== Mus musculus Tubb6 – Tubulin beta-6 chain (entries 1 to 229 of 459) ==

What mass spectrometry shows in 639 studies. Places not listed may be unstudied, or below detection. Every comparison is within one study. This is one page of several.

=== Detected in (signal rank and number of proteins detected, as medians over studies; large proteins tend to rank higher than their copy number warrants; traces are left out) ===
mini-oocytes: rank 9 of 6000 (1 study)
pancreatic cancer cells: rank 45 of 7100 (1 study)
spinal cord macrophages: rank 55 of 8400 (1 study)
lung adenocarcinoma cells: rank 45 of 5500 (1 study)
pancreatic cancer organoids: rank 73 of 5100 (1 study)
primary neurons: rank 120 of 9200 (1 study)
late 1-cell embryo: rank 94 of 5200 (2 studies, 87 to 100)
late 2-cell embryo: rank 94 of 5200 (2 studies, 85 to 100)
hippocampal neurons: rank 120 of 8000 (1 study)
nucleus accumbens: rank 82 of 3400 (2 studies, 25 to 140)
hematopoietic progenitor cells: rank 120 of 6600 (1 study)
MII oocytes: rank 96 of 3800 (4 studies, 28 to 210)
pericytes: rank 120 of 5000 (1 study)
intestinal dendritic cells: rank 46 of 580 (1 study)
full-grown oocytes: rank 130 of 3200 (2 studies, 19 to 240)
tendon: rank 110 of 2300 (1 study)
superior mesenteric artery: rank 130 of 2400 (1 study)
CLU177 cells: rank 170 of 4100 (1 study)
gonadal white adipocytes: rank 240 of 7600 (1 study)
spinal cord: rank 160 of 3300 (5 studies, 60 to 3900)
astrocytes: rank 240 of 6800 (2 studies, 170 to 300)
intestine: rank 260 of 7800 (2 studies, 220 to 300)
C2C12 myotubes: rank 180 of 3800 (3 studies, 98 to 490)
hypothalamus: rank 140 of 1900 (3 studies, 37 to 430)
MIN6 cells: rank 250 of 5600 (2 studies, 19 to 480)
Hepa 1-6 cells: rank 260 of 6100 (2 studies, 22 to 500)
colon (Mus musculus with Citrobacter rodentium): rank 240 of 4700 (1 study)
C2C12 cells: rank 270 of 6100 (2 studies, 43 to 490)
germinal vesicle oocytes: rank 210 of 3800 (2 studies, 180 to 240)
osteoclasts: rank 200 of 3400 (1 study)
oocytes: rank 170 of 2000 (8 studies, middle half 120 to 230)
morula: rank 180 of 2400 (4 studies, 23 to 280)
blood myeloid cells: rank 300 of 6000 (1 study)
brainstem: rank 270 of 5000 (2 studies, 5 to 540)
pancreas: rank 350 of 7400 (2 studies, 160 to 540)
AML12 cells: rank 260 of 4100 (3 studies, 240 to 680)
muscle satellite cells: rank 220 of 2700 (1 study)
γδT17 cells: rank 330 of 6100 (1 study)
frontal cortex: rank 340 of 5400 (2 studies, 120 to 560)
BMA3.1A7 cells: rank 350 of 5500 (1 study)
8-cell embryo: rank 210 of 1900 (4 studies, 110 to 240)
calvarial osteoblasts: rank 330 of 4800 (1 study)
embryonic fibroblasts: rank 340 of 4800 (26 studies, middle half 260 to 520)
striatum: rank 370 of 5700 (7 studies, 8 to 6000)
4-cell embryo: rank 200 of 1700 (4 studies, 110 to 240)
tenocytes: rank 390 of 6200 (1 study)
small cell lung cancer cells: rank 380 of 5700 (1 study)
metaphase II oocytes: rank 200 of 1600 (1 study)
2-cell embryo: rank 220 of 1800 (2 studies, 210 to 240)
MEF cells: rank 380 of 5100 (1 study)
1-cell embryo: rank 240 of 2000 (2 studies, 220 to 250)
hippocampal slice culture: rank 220 of 1800 (1 study)
Paneth cells: rank 360 of 4600 (1 study)
C2C12 myoblasts: rank 220 of 1700 (1 study)
muscle stem cells: rank 420 of 5900 (2 studies, 180 to 660)
renal proximal tubule cells: rank 250 of 2000 (1 study)
cytotoxic T cells: rank 450 of 6600 (5 studies, 250 to 980)
retina: rank 380 of 4600 (8 studies, middle half 120 to 620)
subcutaneous adipose tissue: rank 450 of 6200 (2 studies, 47 to 850)
primary myoblasts: rank 400 of 5000 (2 studies, 230 to 580)
cardiac endothelial cells: rank 270 of 2100 (1 study)
neuroblastoma tumor: rank 550 of 8200 (2 studies, 280 to 820)
NCU10K cells: rank 370 of 3600 (1 study)
Paneth cells (Mus musculus with Salmonella enterica): rank 420 of 4600 (1 study)
J774A.1 cells: rank 350 of 3200 (2 studies, 120 to 580)
brain: rank 430 of 4700 (30 studies, middle half 170 to 1800)
J774A.1 cells (Mus musculus with Mycobacterium smegmatis): rank 130 of 430 (1 study)
primary hepatocytes: rank 450 of 4900 (2 studies, 290 to 610)
bEnd.3 cells: rank 470 of 5300 (2 studies, 430 to 510)
gastrocnemius muscle: rank 430 of 4100 (3 studies, 140 to 740)
stomach: rank 600 of 7700 (3 studies, 140 to 970)
granulosa cells: rank 390 of 3200 (1 study)
NIH-3T3 cells: rank 470 of 4600 (8 studies, middle half 220 to 610)
cortical thymic epithelial cells: rank 380 of 2900 (1 study)
blastocyst: rank 450 of 4200 (5 studies, 210 to 910)
intestinal smooth muscle: rank 220 of 960 (1 study)
round spermatids: rank 520 of 5200 (1 study)
hippocampus: rank 510 of 4800 (27 studies, middle half 160 to 1100)
visceral adipose tissue: rank 590 of 6300 (2 studies, 46 to 1100)
3T3-L1 adipocytes: rank 410 of 3000 (1 study)
cancer-associated fibroblasts: rank 560 of 5500 (1 study)
Pfa1 cells: rank 490 of 4100 (1 study)
skin: rank 400 of 2700 (3 studies, 260 to 430)
gastruloids: rank 560 of 5000 (1 study)
hepatoma cells: rank 740 of 8600 (1 study)
pluripotent stem cells: rank 660 of 7000 (1 study)
fibroblasts: rank 630 of 6400 (2 studies, 610 to 660)
IMG microglial cells: rank 700 of 7700 (2 studies, 110 to 1300)
Purkinje cells: rank 410 of 2600 (1 study)
dorsal root ganglion: rank 770 of 8800 (2 studies, 760 to 770)
Pfa1 embryonic fibroblasts: rank 370 of 1900 (1 study)
Neuro-2a cells: rank 500 of 3500 (3 studies, 420 to 910)
cardiac outflow tract: rank 670 of 6200 (1 study)
mIMCD-3 cells: rank 610 of 5100 (2 studies, 520 to 700)
mammary tumor cells: rank 450 of 2700 (1 study)
back skin: rank 520 of 3600 (1 study)
Y1 cells: rank 500 of 3400 (1 study)
iKras PDAC cells: rank 620 of 5100 (1 study)
immortalized bone marrow-derived macrophages: rank 580 of 4400 (5 studies, 260 to 1100)
hepatocellular carcinoma tumor: rank 290 of 1100 (1 study)
LM3 cells: rank 680 of 5800 (1 study)
RAW264.7 cells: rank 550 of 3800 (6 studies, 51 to 1200)
retinal progenitor cells: rank 630 of 4700 (1 study)
cortex: rank 680 of 5400 (2 studies, 540 to 810)
brain interstitial fluid: rank 210 of 510 (1 study)
immortalized macrophages: rank 540 of 3400 (2 studies, 420 to 660)
macrophages: rank 690 of 5500 (2 studies, 680 to 700)
MutuDC cells: rank 760 of 6400 (1 study)
lung fibroblasts: rank 800 of 7100 (1 study)
CGR8 cells: rank 740 of 6000 (1 study)
skin fibroblasts: rank 700 of 5400 (1 study)
sciatic nerve: rank 720 of 5500 (6 studies, 78 to 1400)
MPC3 cells: rank 490 of 2500 (1 study)
cortical neurons (Mus musculus with West Nile virus): rank 680 of 4800 (1 study)
cone photoreceptors: rank 330 of 1100 (1 study)
testis: rank 880 of 7800 (4 studies, 130 to 2300)
olfactory bulb: rank 600 of 3600 (3 studies, 78 to 1200)
lymph node fibroblastic reticular cells: rank 530 of 2800 (1 study)
thymus: rank 910 of 7900 (2 studies, 520 to 1300)
monocytic MDSCs: rank 450 of 1900 (1 study)
cultured microglia: rank 870 of 7000 (1 study)
BV-2 cells: rank 810 of 6000 (5 studies, 460 to 1600)
oocytes and preimplantation embryos: rank 540 of 2600 (1 study)
cerebellum: rank 740 of 4800 (8 studies, middle half 370 to 1300)
ventral mesencephalon: rank 410 of 1500 (1 study)
forepaw: rank 630 of 3500 (1 study)
caudate putamen: rank 410 of 1500 (1 study)
rod photoreceptors: rank 350 of 1100 (1 study)
podocytes: rank 940 of 7400 (1 study)
CT26 cells: rank 500 of 2100 (1 study)
lens fiber cells: rank 520 of 2300 (1 study)
small intestine: rank 860 of 6000 (2 studies, 680 to 1000)
Th2 cells: rank 940 of 7200 (2 studies, 220 to 1700)
activated T cells: rank 530 of 2300 (1 study)
CD8+ T cells: rank 920 of 6800 (14 studies, middle half 500 to 1900)
embryo: rank 830 of 5400 (2 studies, 140 to 1500)
neural progenitor cells: rank 780 of 4600 (2 studies, 600 to 960)
Hoxb8-derived macrophages: rank 830 of 5100 (2 studies, 450 to 1200)
ML-1 cells: rank 990 of 7000 (1 study)
peritoneal macrophages: rank 980 of 6800 (1 study)
RAW264.7 cells (Mus musculus with Streptococcus suis): rank 630 of 2800 (1 study)
neural stem cells: rank 730 of 3600 (4 studies, 370 to 3800)
head: rank 970 of 5800 (1 study)
lung tumor-derived cells: rank 540 of 1800 (1 study)
neocortex: rank 930 of 5100 (1 study)
peripheral nerve: rank 710 of 2900 (1 study)
subcutaneous white adipose tissue: rank 1000 of 6100 (3 studies, 780 to 1500)
motor cortex: rank 610 of 2100 (1 study)
embryonic stem cells: rank 940 of 4900 (24 studies, middle half 540 to 1100)
femur: rank 1100 of 6200 (1 study)
epididymal white adipose tissue: rank 1100 of 6200 (3 studies, 810 to 1500)
jejunum: rank 1000 of 5400 (3 studies, 270 to 1200)
kidney medullary cells: rank 900 of 4200 (1 study)
ovary: rank 1200 of 6900 (2 studies, 1100 to 1200)
forearm bone: rank 1100 of 6400 (1 study)
E0771 cells: rank 1100 of 6000 (1 study)
lens: rank 780 of 3100 (2 studies, 690 to 870)
tibialis anterior muscle: rank 770 of 3000 (1 study)
bone marrow-derived macrophages: rank 850 of 3600 (13 studies, middle half 400 to 920)
bone marrow: rank 1200 of 7600 (2 studies, 87 to 2400)
cecal submucosal edema: rank 650 of 2100 (1 study)
thoracic aorta: rank 1300 of 7900 (1 study)
midbrain: rank 1000 of 5100 (1 study)
pulmonary artery smooth muscle cells: rank 710 of 2200 (1 study)
glomerulus: rank 1200 of 6300 (3 studies, 540 to 2200)
paw skin: rank 1300 of 6900 (2 studies, 1200 to 1400)
adipose tissue: rank 1300 of 6500 (1 study)
aortic root: rank 770 of 2400 (1 study)
bone marrow-derived dendritic cells: rank 890 of 3200 (1 study)
Th17 cells: rank 880 of 3100 (1 study)
large intestine: rank 1300 of 7300 (1 study)
natural killer cells: rank 1100 of 4600 (2 studies, 190 to 1900)
aorta: rank 830 of 2800 (6 studies, 520 to 1500)
colon: rank 960 of 3700 (10 studies, middle half 770 to 1300)
tail tendon: rank 780 of 2300 (1 study)
Renca cells: rank 490 of 920 (1 study)
LLC cells: rank 1200 of 5500 (1 study)
peritoneal exudate cells: rank 1100 of 4700 (1 study)
somites: rank 1500 of 7500 (1 study)
anterior presomitic mesoderm: rank 1500 of 7500 (1 study)
MH22a cells: rank 1400 of 6300 (1 study)
mast cells: rank 1400 of 6600 (1 study)
cultured hippocampal neurons: rank 1200 of 4400 (1 study)
pelvis: rank 1400 of 6100 (1 study)
cecum: rank 1200 of 4200 (1 study)
spinal cord neural stem cells: rank 1300 of 5400 (1 study)
TtT/GF cells: rank 810 of 2000 (1 study)
skeletal muscle: rank 1100 of 3700 (8 studies, middle half 260 to 1700)
calvaria: rank 1200 of 4600 (1 study)
posterior presomitic mesoderm: rank 1600 of 7400 (1 study)
spleen: rank 1500 of 7000 (10 studies, middle half 1300 to 2100)
bone marrow-derived macrophages (Mus musculus with Mycobacterium avium): rank 850 of 2100 (1 study)
blood progenitor cells: rank 1700 of 8300 (1 study)
tear fluid: rank 700 of 1300 (2 studies, 470 to 920)
cortical astrocytes: rank 1200 of 3900 (2 studies, 270 to 2100)
soleus muscle: rank 1300 of 4200 (5 studies, 150 to 1800)
cardiomyocytes: rank 1400 of 5500 (3 studies, 680 to 2600)
RIL-175 cells: rank 850 of 1900 (1 study)
intestinal epithelial cells: rank 1700 of 7300 (1 study)
lung: rank 1500 of 6000 (16 studies, middle half 1100 to 1800)
diaphragm: rank 1600 of 6100 (1 study)
liver-recruited macrophages: rank 1400 of 4600 (1 study)
Ba/F3 cells: rank 1400 of 4900 (3 studies, 1200 to 2900)
thalamus: rank 1400 of 5200 (2 studies, 250 to 2600)
leukemia stem cells: rank 1600 of 6100 (2 studies, 1000 to 2100)
B16-F10 cells: rank 1700 of 7400 (1 study)
muscle: rank 1200 of 3500 (1 study)
B16 cells: rank 1500 of 5600 (1 study)
cerebrospinal fluid: rank 1000 of 2500 (2 studies, 320 to 1700)
microglia: rank 1600 of 6000 (7 studies, 22 to 2200)
KPK cells: rank 1300 of 3700 (1 study)
pancreatic islets: rank 1600 of 5900 (5 studies, 520 to 3700)
corpus callosum: rank 1500 of 5100 (2 studies, 28 to 3000)
intestinal villus: rank 700 of 1000 (1 study)
gonadal adipose tissue: rank 1700 of 6400 (1 study)
reticulocytes: rank 980 of 2000 (1 study)
peritoneal mast cells: rank 1500 of 4700 (1 study)
brown adipose tissue: rank 1500 of 4500 (8 studies, middle half 640 to 1700)
embryo head: rank 1900 of 7400 (1 study)
cerebral cortex: rank 1500 of 4500 (9 studies, middle half 860 to 4100)
reprogrammed hepatocytes: rank 1400 of 3800 (1 study)
liver endothelial cells: rank 1500 of 4100 (1 study)
spermatogonia: rank 1800 of 5900 (2 studies, 1600 to 2000)
cochlea: rank 910 of 1500 (1 study)
cortical cultures (Mus musculus with Human alphaherpesvirus 1): rank 1500 of 4100 (1 study)
alveolar macrophages: rank 1500 of 4000 (1 study)
distal colon: rank 1900 of 6000 (1 study)
aortic arch: rank 1100 of 1900 (2 studies, 780 to 1400)
proximal colon: rank 1900 of 5900 (1 study)